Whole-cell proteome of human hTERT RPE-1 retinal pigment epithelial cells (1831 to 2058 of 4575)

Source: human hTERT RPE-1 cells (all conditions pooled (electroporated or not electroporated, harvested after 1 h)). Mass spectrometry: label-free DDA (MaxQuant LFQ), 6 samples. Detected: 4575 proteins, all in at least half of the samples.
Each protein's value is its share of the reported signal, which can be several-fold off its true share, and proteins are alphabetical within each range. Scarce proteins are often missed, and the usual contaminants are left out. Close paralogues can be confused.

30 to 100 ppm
gene_name	protein
ACADM	Medium-chain specific acyl-CoA dehydrogenase, mitochondrial
ACADSB	Short/branched chain specific acyl-CoA dehydrogenase, mitochondrial
ACOT1/ACOT2	Acyl-coenzyme A thioesterase 1
ACOT9	Acyl-coenzyme A thioesterase 9, mitochondrial
ADI1	Acireductone dioxygenase
ADPGK	ADP-dependent glucokinase
AHCYL1	S-adenosylhomocysteine hydrolase-like protein 1
ALDH16A1	Aldehyde dehydrogenase family 16 member A1
ALDH1B1	Aldehyde dehydrogenase X, mitochondrial
ARIH1	E3 ubiquitin-protein ligase ARIH1
ASF1A	Histone chaperone ASF1A
ATAD1	Outer mitochondrial transmembrane helix translocase
ATP13A1	Endoplasmic reticulum transmembrane helix translocase
ATP2C1	Calcium-transporting ATPase type 2C member 1
AUP1	Lipid droplet-regulating VLDL assembly factor AUP1
BAG6	Large proline-rich protein BAG6
BCAS2	Pre-mRNA-splicing factor SPF27
BCL2L13	Bcl-2-like protein 13
BPNT2	Golgi-resident adenosine 3',5'-bisphosphate 3'-phosphatase
BRK1	Protein BRICK1
BROX	BRO1 domain-containing protein BROX
C11orf98	Uncharacterized protein C11orf98
CAP2	Adenylyl cyclase-associated protein 2
CARS1	Cysteine--tRNA ligase, cytoplasmic
CCDC50	Coiled-coil domain-containing protein 50
CD109	CD109 antigen
CDK17	Cyclin-dependent kinase 17
CELF1	CUGBP Elav-like family member 1
CHERP	Calcium homeostasis endoplasmic reticulum protein
CHLSN	Protein cholesin
CHMP5	Charged multivesicular body protein 5
CISD1	CDGSH iron-sulfur domain-containing protein 1
CLASP1	CLIP-associating protein 1
CLPP	ATP-dependent Clp protease proteolytic subunit, mitochondrial
COA3	Cytochrome c oxidase assembly factor 3 homolog, mitochondrial
COLGALT1	Procollagen galactosyltransferase 1
COMMD8	COMM domain-containing protein 8
COX20	Cytochrome c oxidase assembly protein COX20, mitochondrial
CPSF2	Cleavage and polyadenylation specificity factor subunit 2
CREB1	Cyclic AMP-responsive element-binding protein 1
CSRP2	Cysteine and glycine-rich protein 2
CSTF2	Cleavage stimulation factor subunit 2
CYB5A	Cytochrome b5
CYRIB	CYFIP-related Rac1 interactor B
DAP3	Small ribosomal subunit protein mS29
DDAH2	Putative hydrolase DDAH2
DDX46	Probable ATP-dependent RNA helicase DDX46
DPM3	Dolichol-phosphate mannosyltransferase subunit 3
DRG1	Developmentally-regulated GTP-binding protein 1
DSG2	Desmoglein-2
DST	Dystonin
DUSP12	Dual specificity protein phosphatase 12
EBNA1BP2	Probable rRNA-processing protein EBP2
EDC3	Enhancer of mRNA-decapping protein 3
EDC4	Enhancer of mRNA-decapping protein 4
EPB41L3	Band 4.1-like protein 3
EPHX1	Epoxide hydrolase 1
ERAP1	Endoplasmic reticulum aminopeptidase 1
ERBIN	Erbin
ERGIC3	Endoplasmic reticulum-Golgi intermediate compartment protein 3
EXOSC10	Exosome complex component 10
EXOSC4	Exosome complex component RRP41
FAHD1	Oxaloacetate tautomerase FAHD1, mitochondrial
FLOT2	Flotillin-2
FN3KRP	Ketosamine-3-kinase
FOSL1	Fos-related antigen 1
GALNT2	Polypeptide N-acetylgalactosaminyltransferase 2
GALNT7	N-acetylgalactosaminyltransferase 7
GCLM	Glutamate--cysteine ligase regulatory subunit
GFUS	GDP-L-fucose synthase
GIPC1	PDZ domain-containing protein GIPC1
GLTP	Glycolipid transfer protein
GNA11	Guanine nucleotide-binding protein subunit alpha-11
GOLGB1	Golgin subfamily B member 1
GPX1	Glutathione peroxidase 1
GRWD1	Glutamate-rich WD repeat-containing protein 1
GTF3C3	General transcription factor 3C polypeptide 3
HAGH	Hydroxyacylglutathione hydrolase, mitochondrial
HDHD2	Haloacid dehalogenase-like hydrolase domain-containing protein 2
HMGA2	High mobility group protein HMGI-C
HSD17B12	Very-long-chain 3-oxoacyl-CoA reductase
HSDL2	Hydroxysteroid dehydrogenase-like protein 2
HSPA4L	Heat shock 70 kDa protein 4L
IDH3B	Isocitrate dehydrogenase [NAD] subunit beta, mitochondrial
IDI1	Isopentenyl-diphosphate Delta-isomerase 1
IKBKB	Inhibitor of nuclear factor kappa-B kinase subunit beta
LAMTOR1	Ragulator complex protein LAMTOR1
LEMD2	LEM domain-containing protein 2
LGALS8	Galectin-8
LIMA1	LIM domain and actin-binding protein 1
LIN7C	Protein lin-7 homolog C
LSM14A	Protein LSM14 homolog A
LSM4	U6 snRNA-associated Sm-like protein LSm4
MAD2L1	Mitotic spindle assembly checkpoint protein MAD2A
ME2	NAD-dependent malic enzyme, mitochondrial
MINPP1	Multiple inositol polyphosphate phosphatase 1
MOB1A/MOB1B	MOB kinase activator 1A
MPHOSPH10	U3 small nucleolar ribonucleoprotein protein MPP10
MPRIP	Myosin phosphatase Rho-interacting protein
MRE11	Double-strand break repair protein MRE11
MRPL16	Large ribosomal subunit protein uL16m
MRPL28	Large ribosomal subunit protein bL28m
MRPS11	Small ribosomal subunit protein uS11m
MRPS22	Small ribosomal subunit protein mS22
MRPS6	Small ribosomal subunit protein bS6m
MVB12A	Multivesicular body subunit 12A
MYLK	Myosin light chain kinase, smooth muscle
MYO1B	Unconventional myosin-Ib
NAE1	NEDD8-activating enzyme E1 regulatory subunit
NDUFA2	NADH dehydrogenase [ubiquinone] 1 alpha subcomplex subunit 2
NDUFB3	NADH dehydrogenase [ubiquinone] 1 beta subcomplex subunit 3
NDUFB9	NADH dehydrogenase [ubiquinone] 1 beta subcomplex subunit 9
NDUFV1	NADH dehydrogenase [ubiquinone] flavoprotein 1, mitochondrial
NF1	Neurofibromin
NHP2	H/ACA ribonucleoprotein complex subunit 2
NIPSNAP2	Protein NipSnap homolog 2
NOL3	Nucleolar protein 3
NOL6	Nucleolar protein 6
NOP2	28S rRNA (cytosine(4447)-C(5))-methyltransferase
NOSIP	Nitric oxide synthase-interacting protein
NPTN	Neuroplastin
NQO2	Ribosyldihydronicotinamide dehydrogenase [quinone]
NRBP1	Nuclear receptor-binding protein
NUBP1	Cytosolic Fe-S cluster assembly factor NUBP1
NUP98	Nuclear pore complex protein Nup98-Nup96
OPA1	Dynamin-like GTPase OPA1, mitochondrial
OXA1L	Mitochondrial inner membrane protein OXA1L
PAIP1	Polyadenylate-binding protein-interacting protein 1
PALLD	Palladin
PALM2AKAP2	PALM2-AKAP2 fusion protein
PARD3	Partitioning defective 3 homolog
PCYT2	Ethanolamine-phosphate cytidylyltransferase
PDCD4	Programmed cell death protein 4
PDHA1	Pyruvate dehydrogenase E1 component subunit alpha, somatic form, mitochondrial
PI4K2B	Phosphatidylinositol 4-kinase type 2-beta
PLPBP	Pyridoxal phosphate homeostasis protein
PMM2	Phosphomannomutase 2
POLDIP3	Polymerase delta-interacting protein 3
POLE3	DNA polymerase epsilon subunit 3
POLR1C	DNA-directed RNA polymerases I and III subunit RPAC1
POLR2L	DNA-directed RNA polymerases I, II, and III subunit RPABC5
POP1	Ribonucleases P/MRP protein subunit POP1
PPFIBP1	Liprin-beta-1
PPIH	Peptidyl-prolyl cis-trans isomerase H
PPIL1	Peptidyl-prolyl cis-trans isomerase-like 1
PPME1	Protein phosphatase methylesterase 1
PPT1	Palmitoyl-protein thioesterase 1
PRIM1	DNA primase small subunit
PRP4K	Serine/threonine-protein kinase PRP4 homolog
PRPSAP1	Phosphoribosyl pyrophosphate synthase-associated protein 1
PRPSAP2	Phosphoribosyl pyrophosphate synthase-associated protein 2
PSME3IP1	PSME3-interacting protein
PSPH	Phosphoserine phosphatase
PTGR1	Prostaglandin reductase 1
PTPN1	Tyrosine-protein phosphatase non-receptor type 1
PTRHD1	Putative peptidyl-tRNA hydrolase PTRHD1
RAB3GAP1	Rab3 GTPase-activating protein catalytic subunit
RABGGTB	Geranylgeranyl transferase type-2 subunit beta
RAD21	Double-strand-break repair protein rad21 homolog
RALA	Ras-related protein Ral-A
RAP2B	Ras-related protein Rap-2b
RASA1	Ras GTPase-activating protein 1
RER1	Protein RER1
RFC4	Replication factor C subunit 4
RNASEH2B	Ribonuclease H2 subunit B
RPF2	Ribosome production factor 2 homolog
RPS6KA4	Ribosomal protein S6 kinase alpha-4
RRAS2	Ras-related protein R-Ras2
RRP1B	Ribosomal RNA processing protein 1 homolog B
RRS1	Ribosome biogenesis regulatory protein homolog
RTCA	RNA 3'-terminal phosphate cyclase
SAMHD1	Deoxynucleoside triphosphate triphosphohydrolase SAMHD1
SCO1	Protein SCO1 homolog, mitochondrial
SEC23IP	SEC23-interacting protein
SEC24A	Protein transport protein Sec24A
SH3GLB2	Endophilin-B2
SLC25A12	Electrogenic aspartate/glutamate antiporter SLC25A12, mitochondrial
SLC30A1	Proton-coupled zinc antiporter SLC30A1
SLC39A10	Zinc transporter ZIP10
SLC39A7	Zinc transporter SLC39A7
SLC4A2	Anion exchange protein 2
SNAP23	Synaptosomal-associated protein 23
SNRNP27	U4/U6.U5 small nuclear ribonucleoprotein 27 kDa protein
SNX1	Sorting nexin-1
SNX2	Sorting nexin-2
SPART	Spartin
SQOR	Sulfide:quinone oxidoreductase, mitochondrial
SQSTM1	Sequestosome-1
SRSF5	Serine/arginine-rich splicing factor 5
STAT6	Signal transducer and activator of transcription 6
STRN3	Striatin-3
STUB1	E3 ubiquitin-protein ligase CHIP
STX12	Syntaxin-12
SUCLA2	Succinate--CoA ligase [ADP-forming] subunit beta, mitochondrial
SUCLG2	Succinate--CoA ligase [GDP-forming] subunit beta, mitochondrial
SUPT5H	Transcription elongation factor SPT5
SUPV3L1	ATP-dependent RNA helicase SUPV3L1, mitochondrial
SWAP70	Switch-associated protein 70
SYNJ2BP	Synaptojanin-2-binding protein
SYPL1	Synaptophysin-like protein 1
TACO1	Translational activator of cytochrome c oxidase 1
TBL2	Transducin beta-like protein 2
TIMM8B	Mitochondrial import inner membrane translocase subunit Tim8 B
TM9SF2	Transmembrane 9 superfamily member 2
TMA16	Translation machinery-associated protein 16
TMEM165	Putative divalent cation/proton antiporter TMEM165
TOP2B	DNA topoisomerase 2-beta
TPP2	Tripeptidyl-peptidase 2
TRIOBP	TRIO and F-actin-binding protein
TRIP13	Pachytene checkpoint protein 2 homolog
TRIR	Telomerase RNA component interacting RNase
TSR1	Pre-rRNA-processing protein TSR1 homolog
TUBA4A	Tubulin alpha-4A chain
TXLNA	Alpha-taxilin
UBA3	NEDD8-activating enzyme E1 catalytic subunit
UBA5	Ubiquitin-like modifier-activating enzyme 5
UBE2A/UBE2B	Ubiquitin-conjugating enzyme E2 A
UFD1	Ubiquitin recognition factor in ER-associated degradation protein 1
UHRF1	E3 ubiquitin-protein ligase UHRF1
UTP18	U3 small nucleolar RNA-associated protein 18 homolog
WASF2	Actin-binding protein WASF2
WASHC2C/WASHC2A	WASH complex subunit 2C
WBP2	WW domain-binding protein 2
XPO5	Exportin-5
XRCC1	DNA repair protein XRCC1
YTHDF3	YTH domain-containing family protein 3
ZMPSTE24	CAAX prenyl protease 1 homolog
ZNF326	DBIRD complex subunit ZNF326